**Bos taurus Alpha-endosulfine (ENSA) [P68210]**

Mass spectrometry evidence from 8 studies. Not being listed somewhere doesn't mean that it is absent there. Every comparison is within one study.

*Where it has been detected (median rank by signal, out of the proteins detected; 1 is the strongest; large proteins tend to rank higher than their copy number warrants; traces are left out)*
• rumen wall: #180 of 560 (1 study)
• testis: #570 of 4400 (1 study)
• endometrial epithelial cells: #980 of 1700 (1 study)
• MDBK cells: #1400 of 3100 (1 study)
• MDBK cells (Bos taurus with Caprine alphaherpesvirus 1): #1500 of 3100 (1 study)
• myoblasts: #2000 of 4800 (1 study)
• anterior pituitary: #1800 of 3800 (1 study)
• rumen epithelium: #1700 of 3000 (1 study)

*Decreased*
• conventional differentiation medium vs undifferentiated myoblasts in myoblast medium — primary bovine myoblast lines derived from skeletal muscle and expanded in culture — 1.5-fold (n=2)

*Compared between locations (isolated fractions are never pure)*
• outer cortex region 1 vs outer cortex region 2 — soluble fraction of lens cortex fiber cells from bovine lenses — 1.9-fold higher (n=4)